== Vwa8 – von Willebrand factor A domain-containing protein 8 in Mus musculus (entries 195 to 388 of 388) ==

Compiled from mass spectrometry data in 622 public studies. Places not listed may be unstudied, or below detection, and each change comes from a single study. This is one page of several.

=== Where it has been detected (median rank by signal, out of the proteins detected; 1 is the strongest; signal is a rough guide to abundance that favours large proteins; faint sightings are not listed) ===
  Paneth cells (Mus musculus with Salmonella enterica): no. 2500 of 4600 (1 study)
  neuroblastoma tumor: no. 3400 of 8200 (2 studies, 3300 to 3600)
  preCFU-E bone marrow progenitors: no. 2600 of 4400 (1 study)
  bEnd.3 cells: no. 2800 of 5300 (2 studies, 2700 to 2900)
  nucleus pulposus: no. 2500 of 4300 (1 study)
  cortical cultures: no. 2500 of 4200 (1 study)
  pancreatic epithelial cells: no. 2800 of 5400 (1 study)
  lung fibroblasts: no. 3300 of 7100 (1 study)
  spinal cord neural stem cells: no. 2900 of 5400 (1 study)
  oocytes: no. 2700 of 4700 (2 studies, 2200 to 3200)
  cortical neurons (Mus musculus with West Nile virus): no. 2800 of 4800 (1 study)
  thymus: no. 3500 of 7900 (2 studies, 3100 to 3900)
  microglia: no. 3100 of 6000 (9 studies, middle half 1800 to 3700)
  cortex: no. 3000 of 5400 (2 studies, 2800 to 3100)
  CD8+ T cells: no. 3300 of 6800 (8 studies, middle half 2200 to 4000)
  NCU10K cells: no. 2400 of 3600 (1 study)
  BMA3.1A7 cells: no. 3000 of 5500 (1 study)
  paw skin: no. 3400 of 6900 (2 studies, 2800 to 4000)
  primary myoblasts: no. 2900 of 5000 (2 studies, 2500 to 3300)
  preMegE bone marrow progenitors: no. 2700 of 4200 (1 study)
  cortico-hippocampal neurons: no. 2500 of 3800 (1 study)
  E0771 cells: no. 3200 of 6000 (1 study)
  activated splenocytes: no. 3000 of 5000 (1 study)
  iKras PDAC cells: no. 3000 of 5100 (1 study)
  alveolar macrophages: no. 2700 of 4000 (1 study)
  cortical cultures (Mus musculus with Human alphaherpesvirus 1): no. 2700 of 4100 (1 study)
  embryonic stem cells: no. 3300 of 5700 (9 studies, middle half 3100 to 3300)
  BV-2 cells: no. 3400 of 6200 (3 studies, 1600 to 3900)
  skin fibroblasts: no. 3200 of 5400 (1 study)
  round spermatids: no. 3700 of 7000 (1 study)
  NIH-3T3 cells: no. 3400 of 5700 (5 studies, 1600 to 3800)
  kidney medullary cells: no. 2900 of 4200 (1 study)
  Neuro-2a cells: no. 3900 of 7200 (2 studies, 3600 to 4200)
  J774A.1 cells: no. 3600 of 5900 (1 study)
  pluripotent stem cells: no. 4000 of 7000 (1 study)
  Ba/F3 cells: no. 3400 of 4900 (1 study)
  cytotoxic T cells: no. 4200 of 6700 (4 studies, 3600 to 4700)
  spinal cord macrophages: no. 4700 of 8400 (1 study)
  γδT17 cells: no. 4200 of 6100 (1 study)
  primary neurons: no. 5200 of 9200 (1 study)
  posterior presomitic mesoderm: no. 4900 of 7400 (1 study)
  somites: no. 5200 of 7500 (1 study)

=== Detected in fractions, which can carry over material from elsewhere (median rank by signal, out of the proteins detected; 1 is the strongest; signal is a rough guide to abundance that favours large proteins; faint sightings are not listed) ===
  liver, extracellular matrix: no. 55 of 2800 (1 study)
  kidney, extracted fraction: no. 60 of 2300 (1 study)
  heart left ventricle, soluble fraction: no. 93 of 3800 (1 study)
  gastrocnemius muscle, soluble fraction: no. 140 of 4300 (1 study)
  retina, membranes: no. 150 of 4200 (1 study)
  kidney, mitochondria: no. 99 of 1600 (1 study)
  brown adipose tissue, mitochondria: no. 84 of 1100 (7 studies, 25 to 160)
  heart, decellularized extracellular matrix: no. 140 of 2600 (1 study)
  primary hepatocytes, insoluble fraction: no. 140 of 2200 (1 study)
  kidney tubular epithelial cells, mitochondria: no. 120 of 1400 (1 study)
  heart, mitochondria: no. 120 of 1100 (10 studies, middle half 120 to 190)
  liver, cytoplasm: no. 320 of 6600 (1 study)
  kidney, integral membranes: no. 170 of 1700 (1 study)
  heart, membranes: no. 300 of 3800 (2 studies, 110 to 480)
  skeletal muscle, mitochondria: no. 150 of 800 (2 studies)
  liver, nuclear extract: no. 470 of 6500 (1 study)
  kidney, nuclear extract: no. 550 of 7200 (1 study)
  liver, mitochondria: no. 290 of 1800 (8 studies, middle half 150 to 370)
  brain, mitochondria: no. 420 of 3100 (1 study)
  intestinal organoids, mitochondria: no. 410 of 2700 (1 study)
  cerebral cortex, synaptoneurosomes: no. 620 of 5500 (2 studies, 560 to 680)
  heart, integral membranes: no. 280 of 1100 (1 study)
  cerebellum, synaptic membranes: no. 480 of 3000 (1 study)
  hippocampus, autophagic vesicles: no. 390 of 1800 (1 study)
  spinal cord, insoluble fraction: no. 570 of 3800 (1 study)
  brain, membranes: no. 630 of 4300 (2 studies, 410 to 850)
  mesothelial cells, membranes: no. 780 of 6000 (1 study)
  primary myoblasts, cytoplasm: no. 630 of 3800 (1 study)
  hippocampus, synaptic membranes: no. 660 of 2900 (1 study)
  urinary bladder, integral membranes: no. 550 of 1800 (1 study)
  prefrontal cortex, synaptic membranes: no. 720 of 3100 (1 study)
  pancreas, soluble fraction: no. 870 of 4000 (1 study)
  striatum, synaptic membranes: no. 840 of 3000 (1 study)
  brown adipocytes, mitochondria: no. 890 of 3200 (1 study)
  bone marrow, membranes: no. 1500 of 8500 (1 study)
  brain and spinal cord, myelin: no. 1100 of 4400 (1 study)
  GT1-7 cells, mitochondria: no. 960 of 3400 (1 study)
  liver, membranes: no. 1000 of 3500 (1 study)
  hippocampus, synaptosomes: no. 1600 of 6400 (2 studies, 1000 to 2200)
  cerebral cortex, synaptosomes: no. 1600 of 6400 (2 studies, 870 to 2400)
  small intestinal epithelial cells, membranes: no. 1700 of 6400 (1 study)
  striatum, synaptosomes: no. 2200 of 7800 (1 study)

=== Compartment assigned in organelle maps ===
  mitochondrion: cortical neurons, liver, E14TG2a cells

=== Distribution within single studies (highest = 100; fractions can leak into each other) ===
  brown adipose tissue mitochondria 100, kidney mitochondria 69, liver mitochondria 53, heart mitochondria 43
  right ventricle 100, left ventricle 100, left atrium 30, right atrium 29
  podocytes 100, mesangial cells 62, glomerular endothelial cells 31
  kidney 100, liver 61, brain 26
  kidney 100, lung 1, spleen 1, thymus 1
  muscle-tendon junction 100, skeletal muscle 97, tendon 44
  cultured microglia 100, BV-2 cells 42, microglia 12
  kidney 100, liver 63, brain 27
  heart 100, kidney 92, liver 68, gonadal adipose tissue 47, down to spleen 18
  dorsal root ganglion 100, dorsal spinal cord 58, sciatic nerve 54, paw skin 33
  fractions of 4T1 cells: blebbisomes 100, motile vesicles 22, 2800 g pellet 17, large extracellular vesicles 10, down to small extracellular vesicles 3

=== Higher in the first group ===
  voluntary wheel running vs sedentary, female mice at ZT16 [biceps femoris muscle of young mice]: 1.7× (n=3)
  4 weeks vs 1 week of age [brain of C57BL/6J mice]: 1.9× (n=9)
  cold (6 °C) for 7 days vs thermoneutrality (30 °C) [crude mitochondrial fraction from brown adipose tissue of adult mice]: 1.6× (n=3)
  high-fat diet vs normal chow diet [interscapular brown adipose tissue of mice]: 1.5× (n=4)
  12 weeks high-fat diet vs chow diet, in wild type [brown adipose tissue of mice]: 1.8× (n=4)
  CYLD-deficient vs wild-type, day 3 of reprogramming [mouse embryonic fibroblasts and early iPSC colonies during reprogramming with Yamanaka factors]: 1.7× (n=3)
  CYLD-deficient vs wild-type, day 4 of reprogramming [mouse embryonic fibroblasts and early iPSC colonies during reprogramming with Yamanaka factors]: 1.6× (n=3)
  mTOR inhibitor (48 h) vs untreated [mouse E14 embryonic stem cells]: 2.5× (n=3)
  COX10 knockout vs wild type [gastrocnemius muscle of adult male mice]: 2.4× (n=3)
  transfected Kdo2-lipid A (1 ng/mL, 24 h) vs untreated [immortalized bone-marrow-derived macrophages from mice]: 1.8× (n=3)
  differentiated enterocyte-like state (Wnt inhibition with IWP-2) vs crypt-like state (Wnt stimulation with CHIR99021) [mini-gut organoids grown from mouse Lgr5+ intestinal stem cells in Matrigel]: 2.1× (n=3)
  differentiated (Wnt inhibition, IWP-2) vs crypt-like (Wnt stimulation, CHIR99021) [mini-gut organoids grown in Matrigel from mouse Lgr5+ intestinal stem cells]: 2.1× (n=3)
  4 weeks vs 1 week of age [kidney of C57BL/6J mice]: 2.6× (n=10)
  high-fat diet and L-NAME vs standard chow diet [left ventricle of adult mice]: 1.6× (n=5)
  IMT vs vehicle, both on a high-fat diet [liver tissue of adult male C57BL/6N mice on a high-fat diet]: 1.7× (n=3)
  high-fat diet vs chow diet, both vehicle-treated [liver tissue of adult male C57BL/6N mice on a high-fat diet vs liver tissue of adult male C57BL/6N mice on a chow diet]: 1.7× (n=3)
  IMT vs vehicle, both on a chow diet [ultrapure mitochondria isolated from liver of adult male C57BL/6N mice on a chow diet]: 1.5× (n=3)
  IMT vs vehicle, both on a high-fat diet [ultrapure mitochondria isolated from liver of adult male C57BL/6N mice on a high-fat diet]: 1.7× (n=3)
  high-fat diet vs chow diet, both vehicle-treated [ultrapure mitochondria isolated from liver of adult male C57BL/6N mice on a high-fat diet vs ultrapure mitochondria isolated from liver of adult male C57BL/6N mice on a chow diet]: 1.5× (n=3)
  lanifibranor (30 mg/kg, 21 days) vs vehicle [liver of female Lal-/- (lysosomal acid lipase-deficient) mice]: 2.6× (n=4)
  p62 S351A knock-in vs p62 wild type, both with hepatocyte Atg7 knockout [cytoplasmic fraction of livers from 3-month-old C57BL/6 mice]: 1.7×
  p62 T352A knock-in vs p62 wild type, both with hepatocyte Atg7 knockout [cytoplasmic fraction of livers from 3-month-old C57BL/6 mice]: 2.1×
  high-fat diet vs low-fat diet [liver of mice]: 1.7× (n=5)
  high-fat diet vs normal chow diet [liver of mice]: 1.6× (n=8)
  32 °C vs 37 °C, both in 350 mOsm/l medium [quiescent primary lung fibroblasts from mice, grown to confluence in culture]: 1.6× (n=2)
  4F mini-oocytes (day 21) vs in vivo fully grown oocytes [oocyte-like cells (mini-oocytes) induced in culture from mouse embryonic stem cells vs fully grown oocytes collected from ovaries of mice]: 1.5× (n=3)
  24 h 2D culture of primary hepatocytes vs whole liver [primary hepatocytes isolated from liver of adult male C57BL/6NTac mice and 2D-cultured vs liver of adult male C57BL/6NTac mice]: 1.7× (n=8)
  Mfn2 knockout vs control, at 8 weeks [YFP-high sorted Purkinje neurons of mice]: 1.8× (n=3)
  high-fat diet and L-NAME vs standard chow diet [right ventricle of adult mice]: 1.6× (n=4)
  cold (5 °C) vs thermoneutral (30 °C), 3 weeks [subcutaneous white adipose tissue of male C57BL/6J mice]: 5.5× (n=5)
  5% protein vs 20% protein diet, both high-carbohydrate, wild type [white adipose tissue of mice]: 3.2× (n=4)

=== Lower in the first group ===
  sorafenib vs DMSO [C2C12 mouse myotubes]: 1.7× (n=3)
  DSS colitis vs untreated [FFPE colon tissue of mice]: 2.2× (n=3)
  Citrobacter rodentium infection (14 days) vs uninfected, in Dhps floxed mice [isolated colonic epithelial cells of mice]: 1.6× (n=4)
  Citrobacter rodentium infection (14 days) vs uninfected, in epithelial Dhps-deleted mice [isolated colonic epithelial cells of mice]: 2× (n=3)
  wild-type C. rodentium-attached cells (6 dpi) vs uninfected [EpCAM+ colonic epithelial cells sorted from distal colon of C57BL/6 mice]: 2.3× (n=3)
  CRM12 C. rodentium-attached cells (6 dpi) vs uninfected [EpCAM+ colonic epithelial cells sorted from distal colon of C57BL/6 mice]: 1.9× (n=3)
  Usp30 knockout vs wild type, IL-2 maintained [in vitro activated cytotoxic T lymphocytes from mouse, maintained in IL-2]: 1.7× (n=4)
  Usp30 knockout vs wild type, both restimulated with anti-CD3 for 4.5 h [in vitro activated cytotoxic T lymphocytes from mouse, maintained in IL-2]: 1.6× (n=4)
  Usp30 knockout vs wild type, both restimulated with anti-CD3 for 4.5 h plus cycloheximide [in vitro activated cytotoxic T lymphocytes from mouse, maintained in IL-2]: 1.7× (n=4)
  48 h of epiblast-like cell induction vs untreated [mouse embryonic stem cells (E14TG2a) differentiated towards epiblast-like cells]: 1.7× (n=4)
  72 h of epiblast-like cell induction vs untreated [mouse embryonic stem cells (E14TG2a) differentiated towards epiblast-like cells]: 1.6× (n=4)
  serum/LIF steady state vs 2iL ground state [mouse E14Tg2a embryonic stem cells]: quantified only in 2iL ground state (n=3)
  epiblast-like stem cells (72 h) vs 2iL ground state [mouse E14Tg2a embryonic stem cells]: quantified only in 2iL ground state (n=3)
  2iL to serum/LIF for 1 day vs 2iL [mouse E14Tg2a embryonic stem cells]: quantified only in 2iL ground state (n=3)
  2iL to serum/LIF for 3 days vs 2iL [mouse E14Tg2a embryonic stem cells]: quantified only in 2iL ground state (n=3)
  2iL to serum/LIF for 7 days vs 2iL [mouse E14Tg2a embryonic stem cells]: quantified only in 2iL ground state (n=3)
  4 weeks high-fat diet then 4 weeks chow vs 8 weeks regular chow [epididymal visceral white adipose tissue of mice]: 2.3× (n=5)
  48 h vs 0 h [mouse embryonic stem cell-derived gastruloids]: quantified only in 0 h (n=3)
  heterozygous Chchd10 mutant knock-in vs wild type [heart tissue of mice]: 1.4× (n=4)
  AAV wild-type Rbm20 vs PBS, in wild-type mice [hearts of mice]: 1.5× (n=4)
  Rbm20-R636Q homozygous (DCM) vs wild type, both given PBS [hearts of mice]: 1.5× (n=4)
  Rbm20 P635L knock-in vs wild type [NP-40 soluble fraction of left ventricles of 14-17 week old mice]: 1.6× (n=6)
  Rbm20 R636Q knock-in vs wild type [NP-40 soluble fraction of left ventricles of 14-17 week old mice]: 1.4× (n=6)
  wild-type Citrobacter rodentium infection vs uninfected [intestinal epithelial cells isolated from the colon of mice]: 1.6× (n=2)
  unilateral ureteral obstruction vs sham operation [kidney of adult mice]: 30× (n=5)
  DEN-induced tumor vs saline-treated liver [mitochondria isolated from liver of adult C3H/HeJ mice]: 1.6× (n=8)
  Apc/Smad4 intestinal cancer cachexia vs wild-type littermates, females [liver of C57BL/6N-background mice]: 1.4× (n=2)
  Apc/Smad4 intestinal cancer cachexia vs wild-type littermates, males [liver of C57BL/6N-background mice]: 1.5× (n=2)
  SEKI melanoma xenograft cachexia vs tumour-free controls, females [liver of BALB/c nude mice]: 1.3× (n=2)
  CGI-58 ASO vs control ASO, both on CDAHFD [liver of mice fed a choline-deficient, L-amino acid-defined, high-fat diet]: 1.6× (n=6)
  CCl4 vs olive oil control [liver of male C57BL/6 mice]: 1.4× (n=3)
  NRF1 knockout vs control [liver of adult C57BL/6 mice]: 5.9× (n=12)
  hepatocyte Tsc1 knockout vs wild type [livers of adult female mice after 24 h fasting]: 1.3× (n=4)
  hepatocyte Tsc1 knockout with RagA GTP vs wild type [livers of adult female mice after 24 h fasting]: 2.3× (n=4)
  hepatocyte-specific Atg7 knockout vs control [cytoplasmic fraction of livers from 3-month-old C57BL/6 mice]: 3.1×
  hepatocyte Atg7 knockout with p62 S351A vs control [cytoplasmic fraction of livers from 3-month-old C57BL/6 mice]: 1.8×
  hepatocyte Atg7 knockout with p62 T352A vs control [cytoplasmic fraction of livers from 3-month-old C57BL/6 mice]: 1.6×
  IgE and IL-4 vs untreated [cultured primary mouse mast cells]: 1.6× (n=4)
  Pkp2 conditional knockout vs control [right ventricle of mice]: 1.7× (n=5)
  chronic hypoxia vs standard chow diet (normoxia) [right ventricle of adult mice]: 1.6× (n=4)
  Mov10l1 conditional knockout vs littermate control [testes of adult mice]: 1.9× (n=5)

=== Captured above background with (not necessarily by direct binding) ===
  ATG7(2) pull-down vs empty vector pull-down [anti-FLAG pull-downs from Atg7 knockout mouse embryonic fibroblasts]: 8.8× (n=3)

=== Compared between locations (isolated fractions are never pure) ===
  MoVes vs small EVs [extracellular vesicles from mouse 4T1 breast cancer cells]: 9× higher (n=3)
  MoVes vs large EVs [extracellular vesicles from mouse 4T1 breast cancer cells]: 1.8× higher (n=3)
  abscess interface vs cortex, 10 days post infection [Mus musculus]: quantified only in Cortex 10 dpi (n=2)
  brain capillary fraction vs whole brain lysate [Mus musculus]: 2.7× higher (n=4)
  isolated brain endothelial cells vs full brain tissue [Mus musculus]: 1.7× higher (n=4)
  GFP-positive interneurons vs GFP-negative cells, both sham [Mus musculus]: 2.8× lower (n=6)
  dorsal spinal cord vs dorsal root ganglia [Mus musculus]: 1.7× lower (n=6)
  heart vs brown adipose tissue [Mus musculus mitochondria]: 2.1× lower (n=5)
  heart vs skeletal muscle mitochondria, fed [Mus musculus mitochondria]: 1.9× higher (n=5)
  kidney vs brain [Mus musculus]: 3.7× higher (n=2)
  kidney vs brain [Mus musculus]: 3.6× higher (n=2)
  abscess vs cortex, 4 days post infection [Mus musculus]: 3.2× lower (n=3)
  abscess vs cortex, 10 days post infection [Mus musculus]: quantified only in Cortex 10 dpi (n=2)
  left atrium vs left ventricle [heart tissue of mice]: 3.3× lower (n=3)
  liver vs brain [Mus musculus]: 2.3× higher (n=2)
  lung vs kidney [Mus musculus]: 130× lower (n=3)
  lung vs liver, ZT7 [Mus musculus nuclear extract]: 7.6× lower (n=3)
  lung vs liver, ZT10 [Mus musculus nuclear extract]: 9.1× lower (n=3)
  mesangial cells vs endothelial cells [Mus musculus]: 1.7× higher (n=5)
  podocytes vs endothelial cells [Mus musculus]: 3× higher (n=5)
  right atrium vs right ventricle [heart tissue of mice]: 3.5× lower (n=3)
  epithelial cell-enriched fraction vs whole jejunum tissue [Mus musculus]: 1.8× higher (n=9)
  tendon vs central muscle [soleus muscle of mice, dissected into parts]: 2.2× lower (n=4)
  tendon vs muscle-tendon junction [soleus muscle of mice, dissected into parts]: 2.3× lower (n=4)